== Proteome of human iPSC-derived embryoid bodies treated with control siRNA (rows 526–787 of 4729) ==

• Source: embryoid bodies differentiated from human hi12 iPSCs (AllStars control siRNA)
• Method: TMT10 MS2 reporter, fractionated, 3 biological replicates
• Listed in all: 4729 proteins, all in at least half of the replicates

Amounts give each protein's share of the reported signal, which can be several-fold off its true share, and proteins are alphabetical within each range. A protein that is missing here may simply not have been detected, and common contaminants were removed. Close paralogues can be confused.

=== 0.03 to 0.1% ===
• ACACA – Acetyl-CoA carboxylase 1 [Q13085]
• ACAT1 – Acetyl-CoA acetyltransferase, mitochondrial [P24752]
• ACIN1 – Apoptotic chromatin condensation inducer in the nucleus [Q9UKV3]
• ACTR2 – Actin-related protein 2 [P61160]
• ACTR3 – Actin-related protein 3 [P61158]
• ADSL – Adenylosuccinate lyase [P30566]
• ADSS2 – Adenylosuccinate synthetase isozyme 2 [P30520]
• AGL – Glycogen debranching enzyme [P35573]
• AHSA1 – Activator of 90 kDa heat shock protein ATPase homolog 1 [O95433]
• AIFM1 – Apoptosis-inducing factor 1, mitochondrial [O95831]
• AIMP1 – Aminoacyl tRNA synthase complex-interacting multifunctional protein 1 [Q12904]
• AKR1A1 – Aldo-keto reductase family 1 member A1 [P14550]
• AKR1B1 – Aldo-keto reductase family 1 member B1 [P15121]
• ANP32A – Acidic leucine-rich nuclear phosphoprotein 32 family member A [P39687]
• AP1B1 – AP-1 complex subunit beta-1 [Q10567]
• AP2M1 – AP-2 complex subunit mu [Q96CW1]
• AP3B1 – AP-3 complex subunit beta-1 [O00203]
• APEH – Acylamino-acid-releasing enzyme [P13798]
• APOE – Apolipoprotein E [P02649]
• ARF1/ARF3 – ADP-ribosylation factor 1 [P84077]
• ARPC1A – Actin related protein 2/3 complex subunit 1A [E9PF58]
• ARPC2 – Actin-related protein 2/3 complex subunit 2 [O15144]
• ATP1B3 – Sodium/potassium-transporting ATPase subunit beta-3 [P54709]
• ATP5F1C – ATP synthase F(1) complex subunit gamma, mitochondrial [P36542]
• ATP5PD – ATP synthase peripheral stalk subunit d, mitochondrial [O75947]
• ATP5PO – ATP synthase peripheral stalk subunit OSCP, mitochondrial [P48047]
• ATP6V1A – V-type proton ATPase catalytic subunit A [P38606]
• ATXN2L – Ataxin-2-like protein [Q8WWM7]
• BAZ1B – Tyrosine-protein kinase BAZ1B [Q9UIG0]
• BCAP31 – B-cell receptor-associated protein 31 [P51572]
• BTF3 – Transcription factor BTF3 [P20290]
• BUB3 – Mitotic checkpoint protein BUB3 [O43684]
• C1QBP – Complement component 1 Q subcomponent-binding protein, mitochondrial [Q07021]
• CAPZA1 – F-actin-capping protein subunit alpha-1 [P52907]
• CBX3 – Chromobox protein homolog 3 [Q13185]
• CCAR2 – Cell cycle and apoptosis regulator protein 2 [Q8N163]
• CD2AP – CD2-associated protein [Q9Y5K6]
• CHORDC1 – Cysteine and histidine-rich domain-containing protein 1 [Q9UHD1]
• CNN2 – Calponin-2 [Q99439]
• COBLL1 – Cordon-bleu WH2 repeat protein like 1 [A0A0X1KG75]
• COL5A2 – Collagen alpha-2(V) chain [P05997]
• COL6A1 – Collagen alpha-1(VI) chain [P12109]
• COPS4 – COP9 signalosome complex subunit 4 [Q9BT78]
• CRABP1 – Cellular retinoic acid-binding protein 1 [P29762]
• CS – Citrate synthase, mitochondrial [O75390]
• CSRP2 – Cysteine and glycine-rich protein 2 [Q16527]
• CTNNB1 – Catenin beta-1 [P35222]
• CUL1 – Cullin-1 [Q13616]
• CUL3 – Cullin-3 [Q13618]
• CXADR – Coxsackievirus and adenovirus receptor [P78310]
• DDX18 – ATP-dependent RNA helicase DDX18 [Q9NVP1]
• DDX19A – ATP-dependent RNA helicase DDX19A [Q9NUU7]
• DDX27 – Probable ATP-dependent RNA helicase DDX27 [Q96GQ7]
• DDX42 – ATP-dependent RNA helicase DDX42 [Q86XP3]
• DHX30 – ATP-dependent RNA helicase DHX30 [Q7L2E3]
• DIAPH1 – Protein diaphanous homolog 1 [O60610]
• DNAJA1 – DnaJ homolog subfamily A member 1 [P31689]
• DNAJC8 – DnaJ homolog subfamily C member 8 [O75937]
• DNM1L – Dynamin-1-like protein [O00429]
• DNM2 – Dynamin-2 [P50570]
• DNMT3B – DNA (cytosine-5)-methyltransferase 3B [Q9UBC3]
• DSG2 – Desmoglein-2 [Q14126]
• DSTN – Destrin [P60981]
• EBNA1BP2 – Probable rRNA-processing protein EBP2 [Q99848]
• ECPAS – Proteasome adapter and scaffold protein ECM29 [Q5VYK3]
• EDF1 – Endothelial differentiation-related factor 1 [O60869]
• EIF2A – Eukaryotic translation initiation factor 2A [Q9BY44]
• EIF2S2 – Eukaryotic translation initiation factor 2 subunit 2 [P20042]
• EIF3D – Eukaryotic translation initiation factor 3 subunit D [O15371]
• EIF3G – Eukaryotic translation initiation factor 3 subunit G [O75821]
• EIF3H – Eukaryotic translation initiation factor 3 subunit H [O15372]
• EIF3M – Eukaryotic translation initiation factor 3 subunit M [Q7L2H7]
• EIF4B – Eukaryotic translation initiation factor 4B [P23588]
• EIF5 – Eukaryotic translation initiation factor 5 [P55010]
• ELAVL1 – ELAV-like protein 1 [Q15717]
• EML4 – Echinoderm microtubule-associated protein-like 4 [Q9HC35]
• ERH – Enhancer of rudimentary homolog [P84090]
• ERLIN2 – Erlin-2 [O94905]
• EXOSC10 – Exosome complex component 10 [Q01780]
• FEN1 – Flap endonuclease 1 [P39748]
• FKBP10 – Peptidyl-prolyl cis-trans isomerase FKBP10 [Q96AY3]
• FSTL1 – Follistatin-related protein 1 [Q12841]
• FUBP3 – Far upstream element-binding protein 3 [Q96I24]
• G3BP1 – Ras GTPase-activating protein-binding protein 1 [Q13283]
• GLO1 – Lactoylglutathione lyase [Q04760]
• GLOD4 [F6TLX2]
• GLUD1/GLUD2 – Glutamate dehydrogenase 1, mitochondrial [P00367]
• GNB2 – Guanine nucleotide-binding protein G(I)/G(S)/G(T) subunit beta-2 [P62879]
• GNL3 – Guanine nucleotide-binding protein-like 3 [Q9BVP2]
• GOT1 – Aspartate aminotransferase, cytoplasmic [P17174]
• GPC4 – Glypican-4 [O75487]
• GPD2 – Glycerol-3-phosphate dehydrogenase, mitochondrial [P43304]
• GSN – Gelsolin [P06396]
• GSS – Glutathione synthetase [P48637]
• GTPBP4 – GTP-binding protein 4 [Q9BZE4]
• HADHB – Trifunctional enzyme subunit beta, mitochondrial [P55084]
• HCFC1 – Host cell factor 1 [P51610]
• HDAC2 – Histone deacetylase 2 [Q92769]
• HEATR1 – HEAT repeat-containing protein 1 [Q9H583]
• HK2 – Hexokinase-2 [P52789]
• HMGB3 – High mobility group protein B3 [O15347]
• HNRNPAB – Heterogeneous nuclear ribonucleoprotein A/B [Q99729]
• HNRNPH3 – Heterogeneous nuclear ribonucleoprotein H3 [P31942]
• HSPE1 – 10 kDa heat shock protein, mitochondrial [P61604]
• HSPE1-MOB4 – 10 kDa heat shock protein, mitochondrial [S4R3N1]
• HSPG2 – Basement membrane-specific heparan sulfate proteoglycan core protein [P98160]
• IARS2 – Isoleucine--tRNA ligase, mitochondrial [Q9NSE4]
• IDH2 – Isocitrate dehydrogenase [NADP], mitochondrial [P48735]
• ILF2 – Interleukin enhancer-binding factor 2 [Q12905]
• IMPDH2 – Inosine-5'-monophosphate dehydrogenase 2 [P12268]
• IPO7 – Importin-7 [O95373]
• IPO9 – Importin-9 [Q96P70]
• IST1 – IST1 homolog [P53990]
• ISYNA1 – Inositol-3-phosphate synthase 1 [Q9NPH2]
• LARP1 – La-related protein 1 [Q6PKG0]
• LASP1 – LIM and SH3 domain protein 1 [Q14847]
• LIMA1 – LIM domain and actin-binding protein 1 [Q9UHB6]
• LONP1 – Lon protease homolog, mitochondrial [P36776]
• LRRC47 – Leucine-rich repeat-containing protein 47 [Q8N1G4]
• MACROH2A2 – Core histone macro-H2A.2 [Q9P0M6]
• MAGED2 – Melanoma-associated antigen D2 [Q9UNF1]
• MANF – Mesencephalic astrocyte-derived neurotrophic factor [P55145]
• MARCKS – Myristoylated alanine-rich C-kinase substrate [P29966]
• MAT2A – S-adenosylmethionine synthase isoform type-2 [P31153]
• MDK – Midkine [P21741]
• MYO1C – Unconventional myosin-Ic [O00159]
• NANS – N-acetylneuraminate-9-phosphate synthase [Q9NR45]
• NAP1L4 – Nucleosome assembly protein 1-like 4 [Q99733]
• NAT10 – RNA cytidine acetyltransferase [Q9H0A0]
• NCAPD2 – Condensin complex subunit 1 [Q15021]
• NDUFS1 – NADH-ubiquinone oxidoreductase 75 kDa subunit, mitochondrial [P28331]
• NOP2 – 28S rRNA (cytosine(4447)-C(5))-methyltransferase [P46087]
• NSF – Vesicle-fusing ATPase [P46459]
• NSUN2 – RNA cytosine C(5)-methyltransferase NSUN2 [Q08J23]
• NUP133 – Nuclear pore complex protein Nup133 [Q8WUM0]
• NUP205 – Nuclear pore complex protein Nup205 [Q92621]
• NUP98 – Nuclear pore complex protein Nup98-Nup96 [P52948]
• OAT – Ornithine aminotransferase, mitochondrial [P04181]
• OGT – UDP-N-acetylglucosamine--peptide N-acetylglucosaminyltransferase 110 kDa subunit [O15294]
• OLA1 – Obg-like ATPase 1 [Q9NTK5]
• PACSIN2 – Protein kinase C and casein kinase substrate in neurons protein 2 [Q9UNF0]
• PALLD – Palladin [Q8WX93]
• PDHA1 – Pyruvate dehydrogenase E1 component subunit alpha, somatic form, mitochondrial [P08559]
• PDHB – Pyruvate dehydrogenase E1 component subunit beta, mitochondrial [P11177]
• PDS5A – Sister chromatid cohesion protein PDS5 homolog A [Q29RF7]
• PDS5B – Sister chromatid cohesion protein PDS5 homolog B [Q9NTI5]
• PEBP1 – Phosphatidylethanolamine-binding protein 1 [P30086]
• PFAS – Phosphoribosylformylglycinamidine synthase [O15067]
• PFKM – ATP-dependent 6-phosphofructokinase, muscle type [P08237]
• PGLS – 6-phosphogluconolactonase [O95336]
• PGM3 – Phosphoacetylglucosamine mutase [O95394]
• PHB1 – Prohibitin 1 [P35232]
• PKP2 – Plakophilin-2 [Q99959]
• PLAA – Phospholipase A-2-activating protein [Q9Y263]
• PLIN3 – Perilipin-3 [O60664]
• PMM2 – Phosphomannomutase 2 [O15305]
• PNN – Pinin [Q9H307]
• PNPT1 – Polyribonucleotide nucleotidyltransferase 1, mitochondrial [Q8TCS8]
• PPAT – Amidophosphoribosyltransferase [Q06203]
• PPFIBP1 – Liprin-beta-1 [Q86W92]
• PPP1CB – Serine/threonine-protein phosphatase PP1-beta catalytic subunit [P62140]
• PPP2CA – Serine/threonine-protein phosphatase 2A catalytic subunit alpha isoform [P67775]
• PPP2R2A – Serine/threonine-protein phosphatase 2A 55 kDa regulatory subunit B alpha isoform [P63151]
• PRDX3 – Thioredoxin-dependent peroxide reductase, mitochondrial [P30048]
• PREP – Prolyl endopeptidase [P48147]
• PRMT5 – Protein arginine N-methyltransferase 5 [O14744]
• PRPF19 – Pre-mRNA-processing factor 19 [Q9UMS4]
• PRPF40A – Pre-mRNA-processing factor 40 homolog A [O75400]
• PRRC2C – Protein PRRC2C [Q9Y520]
• PSMA4 – Proteasome subunit alpha type-4 [P25789]
• PSMA5 – Proteasome subunit alpha type-5 [P28066]
• PSMC4 – 26S proteasome regulatory subunit 6B [P43686]
• PSMC6 – 26S proteasome regulatory subunit 10B [P62333]
• PSMD12 – 26S proteasome non-ATPase regulatory subunit 12 [O00232]
• PSMD6 – 26S proteasome non-ATPase regulatory subunit 6 [Q15008]
• PSMD8 – 26S proteasome non-ATPase regulatory subunit 8 [P48556]
• PSPC1 – Paraspeckle component 1 [Q8WXF1]
• PTGES3 – Prostaglandin E synthase 3 [Q15185]
• RAB11B/RAB11A – Ras-related protein Rab-11B [Q15907]
• RAD23B – UV excision repair protein RAD23 homolog B [P54727]
• RAD50 – DNA repair protein RAD50 [Q92878]
• RANBP1 – Ran-specific GTPase-activating protein [P43487]
• RANGAP1 – Ran GTPase-activating protein 1 [P46060]
• RBBP4 – Histone-binding protein RBBP4 [Q09028]
• RBM14 – RNA-binding protein 14 [Q96PK6]
• RBM25 – RNA-binding protein 25 [P49756]
• RBP1 – Retinol-binding protein 1 [P09455]
• RCN1 – Reticulocalbin-1 [Q15293]
• RNH1 – Ribonuclease inhibitor [P13489]
• RNPEP – Aminopeptidase B [Q9H4A4]
• RPL12 – Large ribosomal subunit protein uL11 [P30050]
• RPL14 – Large ribosomal subunit protein eL14 [P50914]
• RPL18 – Large ribosomal subunit protein eL18 [Q07020]
• RPL18A – Large ribosomal subunit protein eL20 [Q02543]
• RPL21 – Large ribosomal subunit protein eL21 [P46778]
• RPL23A – Large ribosomal subunit protein uL23 [P62750]
• RPL30 – Large ribosomal subunit protein eL30 [P62888]
• RPL34 – Large ribosomal subunit protein eL34 [P49207]
• RPL35 – Large ribosomal subunit protein uL29 [P42766]
• RPLP2 – Large ribosomal subunit protein P2 [P05387]
• RPN2 – Dolichyl-diphosphooligosaccharide--protein glycosyltransferase subunit 2 [P04844]
• RPS10/RPS10P5 – Small ribosomal subunit protein eS10 [P46783]
• RPS13 – Small ribosomal subunit protein uS15 [P62277]
• RPS15A – 40S ribosomal protein S15a [I3L246]
• RPS17 – Small ribosomal subunit protein eS17 [P08708]
• RPS24 – Small ribosomal subunit protein eS24 [P62847]
• RRM1 – Ribonucleoside-diphosphate reductase large subunit [P23921]
• RTRAF – RNA transcription, translation and transport factor protein [Q9Y224]
• S100A11 – Protein S100-A11 [P31949]
• SARNP – SAP domain-containing ribonucleoprotein [P82979]
• SART3 – Spliceosome associated factor 3, U4/U6 recycling protein [Q15020]
• SEC31A – Protein transport protein Sec31A [O94979]
• SERPINE2 – Glia-derived nexin [P07093]
• SET/SETSIP – Protein SET [Q01105]
• SLC16A1 – Monocarboxylate transporter 1 [P53985]
• SLC25A24 – Mitochondrial adenyl nucleotide antiporter SLC25A24 [Q6NUK1]
• SLC25A5 – ADP/ATP translocase 2 [P05141]
• SMCHD1 – Structural maintenance of chromosomes flexible hinge domain-containing protein 1 [A6NHR9]
• SMU1 – WD40 repeat-containing protein SMU1 [Q2TAY7]
• SNRNP70 – U1 small nuclear ribonucleoprotein 70 kDa [P08621]
• SNRPD2 – Small nuclear ribonucleoprotein Sm D2 [P62316]
• SNX2 – Sorting nexin-2 [O60749]
• SNX5 – Sorting nexin-5 [Q9Y5X3]
• SON – Protein SON [P18583]
• SPARC – SPARC [P09486]
• SRP54 – Signal recognition particle subunit SRP54 [P61011]
• SRRM2 – Serine/arginine repetitive matrix protein 2 [Q9UQ35]
• SRRT – Serrate RNA effector molecule homolog [Q9BXP5]
• SRSF7 – Serine/arginine-rich splicing factor 7 [Q16629]
• STT3A – Dolichyl-diphosphooligosaccharide--protein glycosyltransferase subunit STT3A [P46977]
• TBCA – Tubulin-specific chaperone A [O75347]
• TNKS1BP1 – 182 kDa tankyrase-1-binding protein [Q9C0C2]
• TPD52L2 – Tumor protein D54 [O43399]
• TPM2 – Tropomyosin beta chain [P07951]
• TPM4 – Tropomyosin alpha-4 chain [P67936]
• TRAP1 – Heat shock protein 75 kDa, mitochondrial [Q12931]
• TXNDC5 – Thioredoxin domain-containing protein 5 [Q8NBS9]
• TXNL1 – Thioredoxin-like protein 1 [O43396]
• U2AF2 – Splicing factor U2AF 65 kDa subunit [P26368]
• U2SURP – U2 snRNP-associated SURP motif-containing protein [O15042]
• UBA2 – SUMO-activating enzyme subunit 2 [Q9UBT2]
• UBAP2L – Ubiquitin-associated protein 2-like [Q14157]
• UBE2I – SUMO-conjugating enzyme UBC9 [P63279]
• UMPS – Uridine 5'-monophosphate synthase [P11172]
• UPF1 – Regulator of nonsense transcripts 1 [Q92900]
• UQCRC2 – Cytochrome b-c1 complex subunit 2, mitochondrial [P22695]
• USP14 – Ubiquitin carboxyl-terminal hydrolase 14 [P54578]
• USP7 – Ubiquitin carboxyl-terminal hydrolase 7 [Q93009]
• USP9X/USP9Y – Ubiquitin carboxyl-terminal hydrolase 9X [Q93008]
• UTRN – Utrophin [P46939]
• VAPA – Vesicle-associated membrane protein-associated protein A [Q9P0L0]
• VBP1 – Prefoldin subunit 3 [P61758]
• VDAC3 – Non-selective voltage-gated ion channel VDAC3 [Q9Y277]
• VRK1 – Serine/threonine-protein kinase VRK1 [Q99986]
• WBP11 – WW domain-binding protein 11 [Q9Y2W2]
• WDHD1 – WD repeat and HMG-box DNA-binding protein 1 [O75717]
• XPNPEP1 – Xaa-Pro aminopeptidase 1 [Q9NQW7]
• XPO5 – Exportin-5 [Q9HAV4]
• XRN2 – 5'-3' exoribonuclease 2 [Q9H0D6]
• YBX1 – Y-box-binding protein 1 [P67809]
• YWHAB – 14-3-3 protein beta/alpha [P31946]
• ZNF638 – Zinc finger protein 638 [Q14966]